Protein composition of whole infective L3 larvae of the threadworm Strongyloides venezuelensis (rows 1–383 of 766)

Strongyloides venezuelensis is a parasitic nematode of rats that serves as a laboratory model for human strongyloidiasis. The third larval stage (L3) is the infective form that penetrates host skin. Whole L3 larvae were extracted, digested with trypsin and analysed by label-free LC-MS/MS, and proteins were identified against the S. venezuelensis protein database. Many protein names are assigned by orthology to human, fly or C. elegans proteins and may not reflect the exact function in this worm.

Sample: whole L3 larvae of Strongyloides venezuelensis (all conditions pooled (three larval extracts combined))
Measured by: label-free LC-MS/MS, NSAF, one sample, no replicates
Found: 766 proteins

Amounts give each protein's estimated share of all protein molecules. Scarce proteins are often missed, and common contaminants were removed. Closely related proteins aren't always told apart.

id,description,abundance (%)
A0A0K0FV38,"Actin, alpha cardiac muscle 1 (inferred by orthology to a human protein)",2.7
A0A0K0FL48,"Actin, alpha cardiac muscle 1 (inferred by orthology to a human protein)",2.5
A0A0K0EZR7,Probable arginine kinase F46H5.3 (projected from Caenorhabditis elegans ortholog F46H5.3),1.9
A0A0K0FKU3,Enolase (inferred by orthology to a D. melanogaster protein),1.4
A0A0K0F262,ADF-H domain-containing protein,1.4
A0A0K0G2N0,Calponin-homology (CH) domain-containing protein,1.3
A0A0K0F7B1,Fructose-bisphosphate aldolase,1.3
A0A0K0EUH2,BTB_2 domain-containing protein,1.2
A0A0K0FV63,Lipocln_cytosolic_FA-bd_dom domain-containing protein,1.1
A0A0K0FXE9,Fatty-acid and retinol-binding protein 1,0.85
A0A0K0FYF9,Malate dehydrogenase,0.85
A0A0K0G1D7,Nucleoside diphosphate kinase,0.84
A0A0K0FE39,thioredoxin-dependent peroxiredoxin,0.82
A0A0K0F6G7,Myosin light chain alkali (inferred by orthology to a D. melanogaster protein),0.81
A0A0K0FB10,Secreted protein,0.81
A0A0K0G0S7,"Phosphoenolpyruvate carboxykinase, cytosolic",0.78
A0A0K0F868,SHSP domain-containing protein,0.72
A0A0K0F779,Nucleoredoxin-like protein 2 (inferred by orthology to a human protein),0.7
A0A0K0FK50,"1,2-dihydroxy-3-keto-5-methylthiopentene dioxygenase",0.7
A0A0K0FVE2,Profilin,0.68
A0A0K0FYU5,14-3-3 protein zeta (inferred by orthology to a D. melanogaster protein),0.65
A0A0K0F735,"Probable malate dehydrogenase, mitochondrial (inferred by orthology to a C. elegans protein)",0.64
A0A0K0FAB9,Calmodulin (inferred by orthology to a C. elegans protein),0.64
A0A0K0FE73,Thyroglobulin type-1 domain-containing protein,0.64
A0A0K0FXF2,Aspartate aminotransferase,0.63
A0A0K0FZ70,FABP domain-containing protein,0.63
A0A0K0F2G0,Ig-like domain-containing protein,0.62
A0A0K0EUM1,Triosephosphate isomerase,0.62
A0A0K0FM31,Profilin,0.61
A0A0K0FX99,CAP domain-containing protein (inferred by orthology to a human protein),0.59
A0A0K0F4S7,CAP domain-containing protein (inferred by orthology to a human protein),0.58
A0A0K0FYU3,14-3-3 protein zeta (inferred by orthology to a D. melanogaster protein),0.57
A0A0K0G127,Fructose-bisphosphate aldolase,0.57
A0A0K0F930,Secreted protein,0.56
A0A0K0FUR4,Alanine aminotransferase 1 (inferred by orthology to a human protein),0.54
A0A0K0F9F9,"2,3-bisphosphoglycerate-independent phosphoglycerate mutase",0.52
A0A0K0F9T7,Fatty-acid and retinol-binding protein 1,0.51
A0A0K0F213,Aspartate aminotransferase,0.51
A0A0K0FH18,Phosphatidylethanolamine-binding protein 1 (inferred by orthology to a human protein),0.49
A0A0K0G2S5,Tropomyosin,0.49
A0A0K0G2S4,Tropomyosin,0.49
A0A0K0F601,Heat shock 60kD protein 1 (inferred by orthology to a zebrafish protein),0.45
A0A0K0FC49,Protein disulfide-isomerase,0.45
A0A0K0F4D5,Superoxide dismutase,0.45
A0A0K0G436,Citrate synthase,0.45
A0A0K0FTQ1,Uncharacterized integrin beta-like protein (inferred by orthology to a C. elegans protein),0.45
A0A0K0G3L6,Superoxide dismutase,0.44
A0A0K0FY38,Acyl-CoA-binding protein (inferred by orthology to a human protein),0.44
A0A0K0EWZ9,Peptidyl-prolyl cis-trans isomerase,0.44
A0A0K0FSJ8,Glutathione S-transferase 3 (inferred by orthology to a C. elegans protein),0.43
A0A0K0F1T4,Calreticulin (inferred by orthology to a human protein),0.43
A0A0K0F078,"Fumarate hydratase, mitochondrial (inferred by orthology to a human protein)",0.42
A0A0K0FGG6,arginine kinase,0.42
A0A0K0G1Y0,Uncharacterized protein,0.41
A0A0K0FK95,Heat shock 70 kDa protein 1A/1B (inferred by orthology to a human protein),0.41
A0A0K0FFB9,Globin-like protein (projected from Caenorhabditis elegans ortholog glb-1),0.4
A0A0K0FGL3,Pyruvate kinase,0.4
A0A0K0FAG7,Glutathione peroxidase,0.38
A0A0K0F7D7,ATP synthase subunit beta,0.38
A0A0K0G342,DUF3846 domain-containing protein,0.38
A0A0K0F7L1,"Aconitate hydratase, mitochondrial",0.38
A0A0K0G4A3,Peptidylprolyl isomerase,0.38
A0A0K0G2S7,Tropomyosin,0.37
A0A0K0FDI6,Ferritin,0.37
A0A0K0F102,Phosphoglycerate kinase,0.36
A0A0K0G1W0,Troponin C,0.36
A0A0K0FY32,Glyceraldehyde-3-phosphate dehydrogenase,0.36
A0A0K0FVD1,Hematopoietic prostaglandin D synthase (inferred by orthology to a human protein),0.36
A0A0K0FJA1,CAP domain-containing protein (inferred by orthology to a human protein),0.36
A0A0K0FK42,"Alpha-1,4 glucan phosphorylase",0.35
A0A0K0EWG7,Glyceraldehyde-3-phosphate dehydrogenase,0.35
A0A0K0FYF5,Acyl-CoA dehydrogenase,0.34
A0A0K0EXR2,Ig-like domain-containing protein,0.34
A0A0K0FTW4,Retinal dehydrogenase 2 (inferred by orthology to a human protein),0.34
A0A0K0F0C5,"4-aminobutyrate aminotransferase, mitochondrial (inferred by orthology to a human protein)",0.34
A0A0K0G292,Glucose-6-phosphate isomerase,0.34
A0A0K0FHM6,AT09395p (inferred by orthology to a D. melanogaster protein),0.34
A0A0K0FLN7,Actin-interacting protein 1 (inferred by orthology to a D. melanogaster protein),0.34
A0A0K0FE76,GLOBIN domain-containing protein,0.33
A0A0K0FA16,Lipocln_cytosolic_FA-bd_dom domain-containing protein,0.32
A0A0K0EX00,Isocitrate dehydrogenase,0.32
A0A0K0FGZ7,Transthyretin-like family protein,0.32
A0A0K0FH97,Glutathione peroxidase,0.31
A0A0K0FL38,Sushi domain-containing protein,0.3
A0A0K0FVL5,Proteasome subunit alpha type,0.3
A0A0K0EY49,Glyceraldehyde-3-phosphate dehydrogenase,0.3
A0A0K0F7V3,"Probable methylmalonate-semialdehyde/malonate-semialdehyde dehydrogenase [acylating], mitochondrial",0.3
A0A0K0EV56,V-type proton ATPase catalytic subunit A (inferred by orthology to a human protein),0.3
A0A0K0F1K0,Putative metalloproteinase inhibitor tag-225 (inferred by orthology to a C. elegans protein),0.3
A0A0K0EV58,H(+)-transporting two-sector ATPase,0.29
A0A0K0FIP8,Transthyretin-like family protein,0.29
A0A0K0F0A1,Polyprotein allergen nematode domain-containing protein,0.29
A0A0K0FY47,"Glutamate dehydrogenase, mitochondrial (inferred by orthology to a D. melanogaster protein)",0.29
A0A0K0EZC6,Adenosylhomocysteinase,0.29
A0A0K0FE74,RE19105p (inferred by orthology to a D. melanogaster protein),0.28
A0A0K0F7V5,Conserved regulator of innate immunity protein 3 (inferred by orthology to a C. elegans protein),0.28
A0A0K0FM35,Probable 3-hydroxyacyl-CoA dehydrogenase (inferred by orthology to a C. elegans protein),0.28
A0A0K0F436,Calumenin-like protein (projected from Caenorhabditis elegans ortholog calu-1),0.28
A0A0K0FJP3,Cathepsin Z (inferred by orthology to a human protein),0.27
A0A0K0FAQ1,Papilin (inferred by orthology to a D. melanogaster protein),0.27
A0A0K0FWT5,Heat shock cognate 71 kDa protein (inferred by orthology to a zebrafish protein),0.27
A0A0K0FP66,Protein DJ-1 (inferred by orthology to a human protein),0.27
A0A0K0EX77,Troponin I (inferred by orthology to a D. melanogaster protein),0.26
A0A0K0FDX1,Galactose oxidase,0.26
A0A0K0EUE2,BPTI/Kunitz inhibitor domain-containing protein,0.26
A0A0K0FA99,Inorganic pyrophosphatase (inferred by orthology to a D. melanogaster protein),0.25
A0A0K0F7X2,Nucleosome assembly protein,0.25
A0A0K0FXT4,Beta-ureidopropionase (inferred by orthology to a human protein),0.25
A0A0K0FIC3,Transketolase (inferred by orthology to a human protein),0.25
A0A0K0FG39,"3-ketoacyl-CoA thiolase, mitochondrial (inferred by orthology to a human protein)",0.25
A0A0K0F8J4,Protein disulfide-isomerase,0.25
A0A0K0FDW7,"Glutamate dehydrogenase, mitochondrial (inferred by orthology to a D. melanogaster protein)",0.24
A0A0K0G0P3,"Probable methylmalonate-semialdehyde/malonate-semialdehyde dehydrogenase [acylating], mitochondrial",0.24
A0A0K0F9P2,Carboxypeptidase,0.24
A0A0K0FIS8,Glycogenin (inferred by orthology to a D. melanogaster protein),0.24
A0A0K0FIP9,Transthyretin-like family protein,0.24
A0A0K0FH20,V-type proton ATPase subunit E 2 (inferred by orthology to a human protein),0.24
A0A0K0FGZ6,Transthyretin-like family protein,0.24
A0A0K0EU20,Uncharacterized protein,0.23
A0A0K0EY31,"V-type proton ATPase subunit B, kidney (inferred by orthology to a human protein)",0.23
A0A0K0EZB3,Adenosylhomocysteinase,0.23
A0A0K0EZD4,"Homogentisate 1,2-dioxygenase (inferred by orthology to a C. elegans protein)",0.23
A0A0K0FD80,"Thymidine diphospho-4-keto-rhamnose 3,5-epimerase",0.22
A0A0K0EZX8,Cytochrome c (inferred by orthology to a zebrafish protein),0.22
A0A0K0F3T7,Aminopeptidase,0.22
A0A0K0F710,Xaa-Pro dipeptidase (inferred by orthology to a human protein),0.22
A0A0K0G0C4,Alpha-aminoadipic semialdehyde dehydrogenase (inferred by orthology to a human protein),0.22
A0A0K0FT45,KASH domain-containing protein,0.22
A0A0K0EWI6,3-hydroxyacyl-CoA dehydrogenase type-2 (inferred by orthology to a human protein),0.22
A0A0K0EZT5,Heat shock 70 kDa protein 1A/1B (inferred by orthology to a human protein),0.21
A0A0K0FUW9,Nucleoredoxin-like protein 2 (inferred by orthology to a human protein),0.21
A0A0K0FDM3,Hemicentin-1 (inferred by orthology to a human protein),0.21
A0A0K0FIF2,Adenylyl cyclase-associated protein,0.21
A0A0K0FMY5,Fumarylacetoacetase (inferred by orthology to a human protein),0.21
A0A0K0F492,Proteasome subunit alpha type,0.21
A0A0K0F159,"Heat shock 70 kDa protein F, mitochondrial (inferred by orthology to a C. elegans protein)",0.21
A0A0K0FMF0,Proteasome subunit alpha type,0.21
A0A0K0FUC5,V-type proton ATPase catalytic subunit A (projected from Caenorhabditis elegans ortholog vha-13),0.2
A0A0K0FLB9,Putative aminopeptidase (inferred by orthology to a C. elegans protein),0.2
A0A0K0F179,Alpha-galactosidase,0.2
A0A0K0FH91,L-lactate dehydrogenase,0.2
A0A0K0EVN0,Cathepsin D (inferred by orthology to a human protein),0.19
A0A0K0FWH4,MSP domain-containing protein,0.19
A0A0K0G3N2,Secreted protein,0.19
A0A0K0FBM8,"Acetyl-CoA acetyltransferase, mitochondrial (inferred by orthology to a human protein)",0.19
A0A0K0G0Z4,Proteasome subunit beta type-2 (inferred by orthology to a C. elegans protein),0.19
A0A0K0F8I1,Pyruvate dehydrogenase E1 component subunit beta,0.19
A0A0K0FE93,"Troponin T, skeletal muscle (inferred by orthology to a D. melanogaster protein)",0.19
A0A0K0F9E0,Proteasome subunit beta,0.19
A0A0K0G2H4,Proteasome subunit alpha type,0.19
A0A0K0FGB1,Pyruvate kinase,0.19
A0A0K0FVQ1,"Probable methylmalonyl-CoA mutase, mitochondrial (inferred by orthology to a C. elegans protein)",0.19
A0A0K0FJM8,Phosphoglucomutase-1 (inferred by orthology to a human protein),0.18
A0A0K0G144,"Alpha-1,4 glucan phosphorylase",0.18
A0A0K0FVI8,"Short/branched chain specific acyl-CoA dehydrogenase, mitochondrial",0.18
A0A0K0FFM4,Serine--pyruvate aminotransferase,0.18
A0A0K0F603,DUF148 domain-containing protein,0.18
A0A0K0EVL4,Myosin heavy chain (inferred by orthology to a D. melanogaster protein),0.18
A0A0K0FTW5,"Aldehyde dehydrogenase X, mitochondrial (inferred by orthology to a human protein)",0.18
A0A0K0F678,Elongation factor 1-alpha,0.18
A0A0K0G2K9,V-type proton ATPase subunit G,0.18
A0A0K0FSK0,Glutathione S-transferase 3 (inferred by orthology to a C. elegans protein),0.18
A0A0K0F8B9,"Paramyosin, long form (inferred by orthology to a D. melanogaster protein)",0.17
A0A0K0FPQ7,Elongation factor 2,0.17
A0A0K0F8L1,Pyruvate dehydrogenase E1 component subunit alpha,0.17
A0A0K0EY38,glutamate synthase (NADH),0.17
A0A0K0G3K2,Phosphatidylethanolamine-binding protein 1 (inferred by orthology to a human protein),0.17
A0A0K0G409,Cytosolic non-specific dipeptidase (inferred by orthology to a human protein),0.17
A0A0K0FYP5,Proteasome subunit alpha type,0.17
A0A0K0F231,lysozyme,0.16
A0A0K0FHK3,Proteasome subunit beta type-11 (inferred by orthology to a human protein),0.16
A0A0K0FVC8,ADF-H domain-containing protein,0.16
A0A0K0EWW0,DUF148 domain-containing protein,0.15
A0A0K0F2I8,"Delta(3,5)-Delta(2,4)-dienoyl-CoA isomerase, mitochondrial",0.15
A0A0K0F5L7,Ig-like domain-containing protein,0.15
A0A0K0G2K0,4-hydroxyphenylpyruvate dioxygenase (inferred by orthology to a C. elegans protein),0.15
A0A0K0FUV6,Carbonyl reductase [NADPH] 1,0.15
A0A0K0FX44,Unc-89 (inferred by orthology to a D. melanogaster protein),0.15
A0A0K0F1Z2,Proteasome subunit beta,0.15
A0A0K0FZ14,Isocitrate dehydrogenase,0.15
A0A0K0G4X9,RNA_ligase domain-containing protein,0.15
A0A0K0F2G2,Rab GDP dissociation inhibitor,0.15
A0A0K0FAJ2,Transaldolase,0.14
A0A0K0F9R3,Calpain-2 catalytic subunit (inferred by orthology to a human protein),0.14
A0A0K0G2M4,"2-oxoglutarate dehydrogenase, mitochondrial",0.14
A0A0K0G4K7,BPTI/Kunitz inhibitor domain-containing protein,0.14
A0A0K0FJJ9,Fibronectin type-III domain-containing protein,0.14
A0A0K0F3D2,Proteasome subunit alpha type,0.14
A0A0K0FH00,Acyl-CoA-binding protein homolog 3 (inferred by orthology to a C. elegans protein),0.14
A0A0K0F8F2,Proteasome subunit alpha type,0.14
A0A0K0EZF9,Proteasome subunit beta,0.14
A0A0K0G092,Histone H4,0.14
A0A0K0FB16,"Very long-chain specific acyl-CoA dehydrogenase, mitochondrial",0.14
A0A0K0FGC9,Putative aspartyl aminopeptidase (inferred by orthology to a C. elegans protein),0.14
A0A0K0F3Y2,ML domain-containing protein,0.13
A0A0K0FX70,Unc-89 (inferred by orthology to a D. melanogaster protein),0.13
A0A0K0FXH2,Eukaryotic translation initiation factor 5A (inferred by orthology to a D. melanogaster protein),0.13
A0A0K0G3P3,Reticulocalbin-3,0.13
A0A0K0FMA0,Protein MEMO1 (inferred by orthology to a human protein),0.13
A0A0K0FX48,Hemicentin-1 (inferred by orthology to a human protein),0.13
A0A0K0F2J3,Phosphotransferase,0.13
A0A0K0FI54,Unc-87 protein (projected from Caenorhabditis elegans ortholog unc-87),0.13
A0A0K0F7B6,Glycine cleavage system H protein,0.13
A0A0K0F5F5,Bis(5'-nucleosyl)-tetraphosphatase [asymmetrical] (inferred by orthology to a C. elegans protein),0.13
A0A0K0EZC1,FABP domain-containing protein,0.13
A0A0K0EUG2,Electron transfer flavoprotein subunit beta (inferred by orthology to a human protein),0.13
A0A0K0F9L6,Heat shock protein 4 (inferred by orthology to a zebrafish protein),0.13
A0A0K0G1W5,Putative pterin-4-alpha-carbinolamine dehydratase (inferred by orthology to a C. elegans protein),0.13
A0A0K0F2H7,PDZ domain-containing protein,0.13
A0A0K0FK38,Peptidylprolyl isomerase,0.13
A0A0K0FXE5,Putative thiosulfate sulfurtransferase (inferred by orthology to a C. elegans protein),0.13
A0A0K0FNN1,Heat shock 70 kDa protein 1A/1B (inferred by orthology to a human protein),0.13
A0A0K0F4R2,"Succinate-semialdehyde dehydrogenase, mitochondrial (inferred by orthology to a human protein)",0.13
A0A0K0FT44,GAR domain-containing protein,0.12
A0A0K0G533,Intermediate filament protein ifb-2 (projected from Caenorhabditis elegans ortholog ifb-2),0.12
A0A0K0F0J2,Retinal dehydrogenase 2 (inferred by orthology to a human protein),0.12
A0A0K0F6E6,LRRcap domain-containing protein,0.12
A0A0K0FDG9,Adenosine deaminase (inferred by orthology to a human protein),0.12
A0A0K0FPY0,Cathepsin B (inferred by orthology to a human protein),0.12
A0A0K0FK67,TPM_phosphatase domain-containing protein,0.12
A0A0K0F975,Inositol-1-monophosphatase,0.12
A0A0K0FDT2,Ground-like domain-containing protein,0.12
A0A0K0FCK7,Basement membrane proteoglycan (projected from Caenorhabditis elegans ortholog unc-52),0.12
A0A0K0FKF6,Putative carbonic anhydrase 3 (inferred by orthology to a C. elegans protein),0.12
A0A0K0FMK9,Retinoid-inducible serine carboxypeptidase (inferred by orthology to a human protein),0.12
A0A0K0FH77,Galectin,0.12
A0A0K0FXV3,Elongation factor 1-beta (inferred by orthology to a human protein),0.12
A0A0K0F717,Glutamine synthetase,0.11
A0A0K0FRA3,Vinculin (inferred by orthology to a human protein),0.11
A0A0K0F6H2,ADP-ribosylation factor 1 (inferred by orthology to a human protein),0.11
A0A0K0FNP0,Cystathionine beta-synthase (inferred by orthology to a human protein),0.11
A0A0K0F2W2,Glutaredoxin-1 (inferred by orthology to a human protein),0.11
A0A0K0F4V4,Cyanate hydratase,0.11
A0A0K0EY34,glutamate synthase (ferredoxin),0.11
A0A0K0F1R7,PPM-type phosphatase domain-containing protein,0.11
A0A0K0F098,NEDD8 (inferred by orthology to a D. melanogaster protein),0.11
A0A0K0FML5,Adenylosuccinate synthetase,0.11
A0A0K0F999,Seryl-tRNA synthetase (inferred by orthology to a zebrafish protein),0.11
A0A0K0FZI9,Isocitrate dehydrogenase,0.11
A0A0K0G0B8,Glycerol-3-phosphate dehydrogenase,0.11
A0A0K0G019,Down syndrome cell adhesion molecule-like protein 1 (inferred by orthology to a human protein),0.11
A0A0K0FGU7,Uncharacterized protein,0.11
A0A0K0FCH2,Nucleoredoxin-like protein 2 (inferred by orthology to a human protein),0.11
A0A0K0FLQ6,Heat shock protein HSP 90-alpha 1 (inferred by orthology to a zebrafish protein),0.11
A0A0K0EVF1,"Succinate dehydrogenase [ubiquinone] iron-sulfur subunit, mitochondrial",0.11
A0A0K0FAS9,"Acetyl-CoA acetyltransferase, mitochondrial (inferred by orthology to a human protein)",0.11
A0A0K0FBY6,"3-hydroxyisobutyryl-CoA hydrolase, mitochondrial",0.11
A0A0K0FF02,Myosin_tail_1 domain-containing protein,0.11
A0A0K0G4Q0,Merozoite surface protein 7 (MSP7),0.11
A0A0K0FUR6,60S acidic ribosomal protein P2 (inferred by orthology to a human protein),0.11
A0A0K0F2S4,Lysosomal Pro-X carboxypeptidase (inferred by orthology to a human protein),0.11
A0A0K0F3Y6,Adenylate kinase,0.11
A0A0K0FW95,Muscle M-line assembly protein unc-89,0.1
A0A0K0EX76,Calmodulin-like protein 3 (inferred by orthology to a human protein),0.1
A0A0K0FJF8,Multifunctional fusion protein,0.1
A0A0K0FFY0,Heat shock protein HSP 90-alpha 1 (inferred by orthology to a zebrafish protein),0.1
A0A0K0FV84,DUF2807 domain-containing protein,0.1
A0A0K0FAG0,aralkylamine N-acetyltransferase,0.1
A0A0K0EVK7,cAMP-dependent protein kinase regulatory subunit,0.1
A0A0K0FCQ9,Aldo_ket_red domain-containing protein,0.1
A0A0K0FU80,Catalase,0.099
A0A0K0F195,Poly(U)-specific endoribonuclease homolog (inferred by orthology to a C. elegans protein),0.099
A0A0K0FKR9,Transitional endoplasmic reticulum ATPase (inferred by orthology to a zebrafish protein),0.099
A0A0K0FHQ6,ZP domain-containing protein,0.098
A0A0K0F239,"Succinate dehydrogenase [ubiquinone] flavoprotein subunit, mitochondrial",0.098
A0A0K0FXW7,Intermediate filament protein A,0.098
A0A0K0FYN0,Cystatin,0.095
A0A0K0EU40,Proteasome subunit beta type (inferred by orthology to a C. elegans protein),0.095
A0A0K0FXZ5,TPR_REGION domain-containing protein,0.094
A0A0K0F7R8,Electron transfer flavoprotein subunit alpha,0.093
A0A0K0F4D9,Tr-type G domain-containing protein,0.092
A0A0K0FMS1,Transthyretin-like family-containing protein,0.092
A0A0K0FFV2,phosphoethanolamine N-methyltransferase,0.092
A0A0K0EZE3,Coronin,0.092
A0A0K0EXL9,Amidinotransferase,0.09
A0A0K0EZD1,Alcohol dehydrogenase,0.09
A0A0K0EYJ6,Transthyretin-like protein 5 (inferred by orthology to a C. elegans protein),0.09
EIF6,Eukaryotic translation initiation factor 6,0.09
A0A0K0FL69,Glutathione reductase,0.089
A0A0K0FLP2,Elongation factor 1-beta (inferred by orthology to a human protein),0.088
A0A0K0FT43,DUF8031 domain-containing protein,0.087
A0A0K0F970,Protein TFG (inferred by orthology to a human protein),0.087
A0A0K0FLD3,UPF0506 domain-containing protein,0.087
A0A0K0FWQ8,Hemicentin-1 (inferred by orthology to a human protein),0.087
A0A0K0FYC0,Small ubiquitin-related modifier,0.086
A0A0K0F6N8,Galectin,0.086
A0A0K0EUP2,Succinate--CoA ligase,0.085
A0A0K0FW13,Translationally-controlled tumor protein homolog (inferred by orthology to a C. elegans protein),0.085
A0A0K0FFH9,TPM_phosphatase domain-containing protein,0.085
A0A0K0FJW2,Cytochrome b5 heme-binding domain-containing protein,0.084
A0A0K0FXK4,Small nuclear ribonucleoprotein G,0.084
A0A0K0F4A9,Nuclear anchorage protein 1 (inferred by orthology to a C. elegans protein),0.084
A0A0K0EU69,Cystathionine gamma-lyase (inferred by orthology to a human protein),0.083
A0A0K0F8H5,Ornithine aminotransferase,0.083
A0A0K0FYK4,Slipper (inferred by orthology to a D. melanogaster protein),0.083
A0A0K0F956,Ubiquitin-conjugating enzyme E2 L3 (inferred by orthology to a human protein),0.083
A0A0K0FLY8,GH24511p (inferred by orthology to a D. melanogaster protein),0.082
A0A0K0F6L7,Cathepsin L.1 (inferred by orthology to a zebrafish protein),0.082
A0A0K0G040,"Methylmalonyl-CoA epimerase, mitochondrial (inferred by orthology to a human protein)",0.082
A0A0K0G186,Proteasome subunit beta,0.082
A0A0K0FDS4,Ground-like domain-containing protein,0.082
A0A0K0FDM0,"Enoyl-CoA delta isomerase 2, mitochondrial (inferred by orthology to a human protein)",0.081
A0A0K0EYI6,S-methyl-5'-thioadenosine phosphorylase,0.081
A0A0K0EZM4,"Propionyl-CoA carboxylase beta chain, mitochondrial",0.08
A0A0K0ETX0,40S ribosomal protein S28 (inferred by orthology to a C. elegans protein),0.079
A0A0K0F7H0,Isocitrate dehydrogenase,0.079
A0A0K0FF77,Metalloendopeptidase,0.079
A0A0K0FDJ6,Ras-related protein Rab-11A,0.079
A0A0K0F2W3,"V-type proton ATPase subunit B, kidney (inferred by orthology to a human protein)",0.079
A0A0K0EWH0,"Hydroxyacylglutathione hydrolase, mitochondrial (inferred by orthology to a human protein)",0.079
A0A0K0FZ33,TLDc domain-containing protein,0.078
A0A0K0EU86,Small nuclear ribonucleoprotein Sm D2,0.078
A0A0K0F510,Lactoylglutathione lyase (inferred by orthology to a human protein),0.078
A0A0K0FY41,ATP synthase subunit alpha,0.077
A0A0K0FNC2,Pyruvate kinase,0.077
A0A0K0FBW5,Phenylalanine-4-hydroxylase (inferred by orthology to a human protein),0.077
A0A0K0EXY7,Calsequestrin,0.077
A0A0K0G4W3,UMP-CMP kinase,0.076
A0A0K0FKA1,N-acetyltransferase domain-containing protein,0.076
A0A0K0FBL0,Guanine nucleotide-binding protein subunit beta-4 (inferred by orthology to a human protein),0.076
A0A0K0FBY5,"Alanine--glyoxylate aminotransferase 2, mitochondrial",0.076
A0A0K0EW35,lysozyme,0.075
A0A0K0FA08,Acyl carrier protein,0.075
A0A0K0FE70,Neprilysin-1 (inferred by orthology to a C. elegans protein),0.075
A0A0K0FTQ4,Guanine nucleotide-binding protein subunit gamma,0.075
A0A0K0F0S4,Zinc metalloproteinase,0.073
A0A0K0F7K4,MIP16420p (inferred by orthology to a D. melanogaster protein),0.073
A0A0K0EV34,MIP03712p (inferred by orthology to a D. melanogaster protein),0.073
A0A0K0F5H7,Isochorismatase domain-containing protein 1,0.073
A0A0K0FXS3,Dynein light chain,0.072
A0A0K0F5A1,Dihydropteridine reductase (inferred by orthology to a human protein),0.072
A0A0K0FYH4,Stress-induced-phosphoprotein 1 (inferred by orthology to a C. elegans protein),0.072
A0A0K0EYF7,Acyl protein thioesterase 1 (projected from Caenorhabditis elegans ortholog ath-1),0.072
A0A0K0FDU7,Uncharacterized protein,0.072
A0A0K0F600,"10 kDa heat shock protein, mitochondrial (inferred by orthology to a human protein)",0.071
A0A0K0FTY1,Adenylate kinase isoenzyme 1 (inferred by orthology to a human protein),0.071
A0A0K0FAP6,Hemiasterlin resistant protein 1 (inferred by orthology to a C. elegans protein),0.071
A0A0K0F0F2,V-type proton ATPase subunit C,0.07
A0A0K0FFC5,Serine/threonine-protein phosphatase,0.07
A0A0K0FLA1,Glutaredoxin-3 (inferred by orthology to a human protein),0.07
A0A0K0FB80,Glutaredoxin,0.07
A0A0K0FKI1,Probable peroxiredoxin prdx-3 (inferred by orthology to a C. elegans protein),0.069
A0A0K0FUI7,BolA-like protein 3 (inferred by orthology to a human protein),0.069
A0A0K0FYD7,Malic enzyme,0.069
A0A0K0FVC5,Acetyltransferase component of pyruvate dehydrogenase complex,0.069
A0A0K0FXT8,Calponin-homology (CH) domain-containing protein,0.069
A0A0K0F6E2,Obg-like ATPase 1,0.068
A0A0K0FXX8,N-acyl-aliphatic-L-amino acid amidohydrolase,0.068
A0A0K0G0E3,RRM domain-containing protein,0.068
A0A0K0FFX9,Adenosine kinase (inferred by orthology to a human protein),0.067
A0A0K0FYG0,GMP reductase,0.066
A0A0K0FAB3,"Alpha-1,4 glucan phosphorylase",0.066
A0A0K0FN45,Malate synthase,0.065
A0A0K0FX00,DUF4915 domain-containing protein,0.065
A0A0K0F0S5,Zinc metalloproteinase,0.065
A0A0K0FE62,Galectin,0.065
A0A0K0FP09,AMMECR1 domain-containing protein,0.065
A0A0K0G4Z8,EGF-like domain-containing protein,0.065
A0A0K0G1D1,Xaa-Pro aminopeptidase 1 (inferred by orthology to a human protein),0.064
A0A0K0FUX6,Col_cuticle_N domain-containing protein,0.063
A0A0K0FHV3,F-actin-capping protein subunit alpha (inferred by orthology to a C. elegans protein),0.063
A0A0K0F7V7,Putative deoxyribose-phosphate aldolase (inferred by orthology to a C. elegans protein),0.063
A0A0K0FMG6,Aminotran_1_2 domain-containing protein,0.063
A0A0K0G0D5,Glucosidase 2 subunit beta (inferred by orthology to a human protein),0.063
A0A0K0EWQ2,Galectin,0.062
A0A0K0FP16,Putative dihydrofolate reductase (inferred by orthology to a C. elegans protein),0.062
A0A0K0FMG8,"Propionyl-CoA carboxylase alpha chain, mitochondrial",0.062
A0A0K0FE71,NAD(P)-binding protein,0.062
A0A0K0FD93,Alpha actinin (inferred by orthology to a D. melanogaster protein),0.062
A0A0K0FVJ7,ATP-dependent 6-phosphofructokinase,0.062
A0A0K0FZ28,Dihydropyrimidine dehydrogenase,0.061
A0A0K0F9X7,Prolyl endopeptidase (inferred by orthology to a human protein),0.061
A0A0K0FUL3,Superoxide dismutase,0.06
A0A0K0FY80,Methyltranfer_dom domain-containing protein,0.06
A0A0K0F0S9,Lipoprotein,0.058
A0A0K0FY69,Aldehyde dehydrogenase family 8 member A1 (inferred by orthology to a human protein),0.057
A0A0K0G057,60S ribosomal protein L5 (inferred by orthology to a C. elegans protein),0.057
A0A0K0FHH9,Probable cytoplasmic aconitate hydratase (inferred by orthology to a C. elegans protein),0.057
A0A0K0FCL2,F-actin-capping protein subunit beta (inferred by orthology to a C. elegans protein),0.056
A0A0K0G198,Protein FAM136A (inferred by orthology to a human protein),0.055
A0A0K0F7Q8,Neutral alpha-glucosidase AB (inferred by orthology to a human protein),0.055
A0A0K0G474,Carbonic anhydrase,0.055
A0A0K0FBR6,cGMP-dependent protein kinase,0.054

The most abundant proteins are cytoskeletal and muscle components such as actins, tropomyosins, profilins and an alkali myosin light chain, alongside arginine kinase, the phosphagen kinase that buffers ATP in invertebrate muscle. Energy metabolism is prominent, with glycolytic enzymes (enolase, aldolase, triosephosphate isomerase), malate dehydrogenases and cytosolic phosphoenolpyruvate carboxykinase. Lipid carriers (nematode-specific fatty-acid and retinol-binding proteins, plus FABP and lipocalin domain proteins) and CAP-domain proteins, a family often secreted by parasitic nematodes, also rank highly.